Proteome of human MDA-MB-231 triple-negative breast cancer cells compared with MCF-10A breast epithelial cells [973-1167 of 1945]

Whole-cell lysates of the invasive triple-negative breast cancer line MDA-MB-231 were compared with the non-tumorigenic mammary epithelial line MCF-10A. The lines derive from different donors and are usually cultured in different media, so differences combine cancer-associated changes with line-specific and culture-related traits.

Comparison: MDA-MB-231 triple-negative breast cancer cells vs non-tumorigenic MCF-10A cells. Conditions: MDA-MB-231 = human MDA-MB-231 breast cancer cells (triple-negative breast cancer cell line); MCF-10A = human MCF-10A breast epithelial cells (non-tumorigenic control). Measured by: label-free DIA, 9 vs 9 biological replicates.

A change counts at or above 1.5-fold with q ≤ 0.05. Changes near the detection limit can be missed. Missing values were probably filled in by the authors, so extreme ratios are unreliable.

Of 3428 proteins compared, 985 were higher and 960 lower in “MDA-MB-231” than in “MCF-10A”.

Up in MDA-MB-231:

| Gene | Accession | Factor |
| --- | --- | --- |
| HUWE1 | Q7Z6Z7 | 2.6-fold |
| Q6ZSR9 | Q6ZSR9 | 2.6-fold |
| CD81 | P60033 | 2.6-fold |
| TUBB2A | Q13885 | 2.6-fold |
| ITGA2 | P17301 | 2.6-fold |
| WDR1 | O75083 | 2.6-fold |
| SMCHD1 | A6NHR9 | 2.6-fold |
| TBC1D23 | Q9NUY8 | 2.6-fold |
| LIN7C | Q9NUP9 | 2.6-fold |
| PACSIN2 | Q9UNF0 | 2.6-fold |
| SYAP1 | Q96A49 | 2.5-fold |
| AKAP8L | Q9ULX6 | 2.5-fold |
| KMT2A | Q03164 | 2.5-fold |
| NPLOC4 | Q8TAT6 | 2.5-fold |
| RFC5 | P40937 | 2.5-fold |
| RABGAP1 | Q9Y3P9 | 2.5-fold |
| RBM47 | A0AV96 | 2.5-fold |
| ARHGDIB | P52566 | 2.5-fold |
| CORO1B | Q9BR76 | 2.5-fold |
| DVL2 | O14641 | 2.5-fold |
| MAD1L1 | Q9Y6D9 | 2.5-fold |
| EPHB2 | P29323 | 2.5-fold |
| EPB41L1 | Q9H4G0 | 2.5-fold |
| ARMCX3 | Q9UH62 | 2.5-fold |
| POLDIP3 | Q9BY77 | 2.5-fold |
| USP9X | Q93008 | 2.5-fold |
| EPB41L2 | O43491 | 2.5-fold |
| PTGR1 | Q14914 | 2.5-fold |
| CIAO2B | Q9Y3D0 | 2.5-fold |
| PCYT2 | Q99447 | 2.5-fold |
| GEMIN4 | P57678 | 2.5-fold |
| H1-0 | P07305 | 2.5-fold |
| PPP6C | O00743 | 2.5-fold |
| RASA1 | P20936 | 2.4-fold |
| REXO2 | Q9Y3B8 | 2.4-fold |
| SH3GLB1 | Q9Y371 | 2.4-fold |
| GMPR | P36959 | 2.4-fold |
| ARHGAP5 | Q13017 | 2.4-fold |
| MAD2L1 | Q13257 | 2.4-fold |
| PELO | Q9BRX2 | 2.4-fold |
| BOD1L1 | Q8NFC6 | 2.4-fold |
| ALCAM | Q13740 | 2.4-fold |
| MAP7D1 | Q3KQU3 | 2.4-fold |
| GMFB | P60983 | 2.4-fold |
| ABR | Q12979 | 2.4-fold |
| NCBP3 | Q53F19 | 2.4-fold |
| RASAL2 | Q9UJF2 | 2.4-fold |
| ADD3 | Q9UEY8 | 2.4-fold |
| NAMPT | P43490 | 2.4-fold |
| CHP1 | Q99653 | 2.4-fold |
| AJUBA | Q96IF1 | 2.4-fold |
| LRRFIP2 | Q9Y608 | 2.4-fold |
| ADAM9 | Q13443 | 2.4-fold |
| ZNF622 | Q969S3 | 2.4-fold |
| PRPS2 | P11908 | 2.4-fold |
| GBE1 | Q04446 | 2.4-fold |
| CLIP1 | P30622 | 2.4-fold |
| CLASP2 | O75122 | 2.4-fold |
| CTH | P32929 | 2.4-fold |
| AKT2 | P31751 | 2.4-fold |
| ARHGAP18 | Q8N392 | 2.4-fold |
| BNIP3 | Q12983 | 2.4-fold |
| NACC1 | Q96RE7 | 2.4-fold |
| UBE2H | P62256 | 2.4-fold |
| ABCF3 | Q9NUQ8 | 2.4-fold |
| NAPG | Q99747 | 2.4-fold |
| ABCD3 | P28288 | 2.4-fold |
| USP19 | O94966 | 2.4-fold |
| PDS5B | Q9NTI5 | 2.4-fold |
| VAT1 | Q99536 | 2.3-fold |
| RAB18 | Q9NP72 | 2.3-fold |
| GFPT1 | Q06210 | 2.3-fold |
| GOLGA5 | Q8TBA6 | 2.3-fold |
| IRF2BP2 | Q7Z5L9 | 2.3-fold |
| DNAJB4 | Q9UDY4 | 2.3-fold |
| NCAPH | Q15003 | 2.3-fold |
| PLP2 | Q04941 | 2.3-fold |
| CFDP1 | Q9UEE9 | 2.3-fold |
| SNAP29 | O95721 | 2.3-fold |
| NCEH1 | Q6PIU2 | 2.3-fold |
| LDLR | P01130 | 2.3-fold |
| PCNA | P12004 | 2.3-fold |
| OSBPL9 | Q96SU4 | 2.3-fold |
| BAG3 | O95817 | 2.3-fold |
| ELOVL5 | Q9NYP7 | 2.3-fold |
| COPG2 | Q9UBF2 | 2.3-fold |
| ZNF185 | O15231 | 2.3-fold |
| UHRF1 | Q96T88 | 2.3-fold |
| CFL1 | P23528 | 2.3-fold |
| PSMG2 | Q969U7 | 2.3-fold |
| HTATSF1 | O43719 | 2.3-fold |
| FXR1 | P51114 | 2.3-fold |
| CAT | P04040 | 2.3-fold |
| PSMG1 | O95456 | 2.3-fold |
| SERPINB6 | P35237 | 2.3-fold |
| HEXIM1 | O94992 | 2.3-fold |
| BICD2 | Q8TD16 | 2.3-fold |
| CNPY3 | Q9BT09 | 2.3-fold |

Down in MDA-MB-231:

| Symbol | Protein id | Factor |
| --- | --- | --- |
| RSL1D1 | O76021 | 2.5-fold |
| GRPEL1 | Q9HAV7 | 2.5-fold |
| TRMT10C | Q7L0Y3 | 2.5-fold |
| MRPL12 | P52815 | 2.5-fold |
| PSAP | P07602 | 2.5-fold |
| ATP1B3 | P54709 | 2.5-fold |
| PDIA6 | Q15084 | 2.5-fold |
| S100A11 | P31949 | 2.5-fold |
| AIFM1 | O95831 | 2.5-fold |
| TIMM9 | Q9Y5J7 | 2.5-fold |
| TMEM214 | Q6NUQ4 | 2.5-fold |
| SHC1 | P29353 | 2.5-fold |
| LSS | P48449 | 2.5-fold |
| MRI1 | Q9BV20 | 2.5-fold |
| SSBP1 | Q04837 | 2.5-fold |
| CTNNA1 | P35221 | 2.4-fold |
| ECHS1 | P30084 | 2.4-fold |
| EMG1 | Q92979 | 2.4-fold |
| ZNF598 | Q86UK7 | 2.4-fold |
| CHID1 | Q9BWS9 | 2.4-fold |
| VDAC2 | P45880 | 2.4-fold |
| NOP10 | Q9NPE3 | 2.4-fold |
| MEMO1 | Q9Y316 | 2.4-fold |
| KIRREL1 | Q96J84 | 2.4-fold |
| GADD45GIP1 | Q8TAE8 | 2.4-fold |
| DDX56 | Q9NY93 | 2.4-fold |
| H3-7 | Q5TEC6 | 2.4-fold |
| PPIP5K2 | O43314 | 2.4-fold |
| BDH1 | Q02338 | 2.4-fold |
| SEC61A1 | P61619 | 2.4-fold |
| MRPS31 | Q92665 | 2.4-fold |
| HSPA2 | P54652 | 2.4-fold |
| RBM26 | Q5T8P6 | 2.4-fold |
| ABLIM1 | O14639 | 2.4-fold |
| PTMS | P20962 | 2.4-fold |
| RABEP1 | Q15276 | 2.4-fold |
| SCARB2 | Q14108 | 2.4-fold |
| NAV1 | Q8NEY1 | 2.4-fold |
| VKORC1 | Q9BQB6 | 2.4-fold |
| EMC2 | Q15006 | 2.4-fold |
| PHB1 | P35232 | 2.4-fold |
| CA4 | P22748 | 2.4-fold |
| PFKM | P08237 | 2.4-fold |
| EMC1 | Q8N766 | 2.4-fold |
| TIMM10 | P62072 | 2.4-fold |
| H4C1 | P62805 | 2.4-fold |
| CRYZ | Q08257 | 2.4-fold |
| EFL1 | Q7Z2Z2 | 2.4-fold |
| LMAN1 | P49257 | 2.4-fold |
| UFL1 | O94874 | 2.4-fold |
| MRPL49 | Q13405 | 2.4-fold |
| COPS7B | Q9H9Q2 | 2.4-fold |
| PRDX5 | P30044 | 2.4-fold |
| GPATCH8 | Q9UKJ3 | 2.4-fold |
| DKC1 | O60832 | 2.4-fold |
| DDX19A | Q9NUU7 | 2.3-fold |
| MRPS7 | Q9Y2R9 | 2.3-fold |
| AAAS | Q9NRG9 | 2.3-fold |
| HSD17B12 | Q53GQ0 | 2.3-fold |
| NAXE | Q8NCW5 | 2.3-fold |
| H2BC12L | P57053 | 2.3-fold |
| MRPL23 | Q16540 | 2.3-fold |
| AGTRAP | Q6RW13 | 2.3-fold |
| POLD1 | P28340 | 2.3-fold |
| HADH | Q16836 | 2.3-fold |
| PNP | P00491 | 2.3-fold |
| SNRPD1 | P62314 | 2.3-fold |
| FASN | P49327 | 2.3-fold |
| NIFK | Q9BYG3 | 2.3-fold |
| NOP16 | Q9Y3C1 | 2.3-fold |
| ATG7 | O95352 | 2.3-fold |
| FIS1 | Q9Y3D6 | 2.3-fold |
| NFKB1 | P19838 | 2.3-fold |
| SHMT2 | P34897 | 2.3-fold |
| CLTB | P09497 | 2.3-fold |
| SYNCRIP | O60506 | 2.3-fold |
| HGSNAT | Q68CP4 | 2.3-fold |
| LARS2 | Q15031 | 2.2-fold |
| MRPL45 | Q9BRJ2 | 2.2-fold |
| PTGES2 | Q9H7Z7 | 2.2-fold |
| TNKS1BP1 | Q9C0C2 | 2.2-fold |
| PLPBP | O94903 | 2.2-fold |
| STT3A | P46977 | 2.2-fold |
| H2AC21 | Q8IUE6 | 2.2-fold |
| ATAD3A | Q9NVI7 | 2.2-fold |
| HSD17B10 | Q99714 | 2.2-fold |
| MRPL17 | Q9NRX2 | 2.2-fold |
| MCFD2 | Q8NI22 | 2.2-fold |
| MICALL1 | Q8N3F8 | 2.2-fold |
| PHB2 | Q99623 | 2.2-fold |
| WDR74 | Q6RFH5 | 2.2-fold |
| FUBP1 | Q96AE4 | 2.2-fold |
| GNL3 | Q9BVP2 | 2.2-fold |
| RRP12 | Q5JTH9 | 2.2-fold |
| H2AZ2 | Q71UI9 | 2.2-fold |
| HEATR1 | Q9H583 | 2.2-fold |
| COX5B | P10606 | 2.2-fold |